LOC100279351, Peroxidase, Zea mays

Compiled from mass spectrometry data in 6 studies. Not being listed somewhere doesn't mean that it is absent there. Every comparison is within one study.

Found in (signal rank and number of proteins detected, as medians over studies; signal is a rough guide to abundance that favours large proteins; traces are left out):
* root (Zea mays with Herbaspirillum seropedicae) — rank 60 of 1000 (1 study)
* root — rank 160 of 2200 (3 studies, 10 to 230)
* leaf — rank 840 of 1700 (1 study)

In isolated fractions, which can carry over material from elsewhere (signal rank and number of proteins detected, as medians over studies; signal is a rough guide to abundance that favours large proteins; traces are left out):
* root apoplast, apoplastic fluid — rank 91 of 1200 (1 study)

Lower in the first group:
* leaves of drought-sensitive popcorn inbred line L61 (Zea mays var. everta) | water stress vs well-watered | 9.2x (n=3)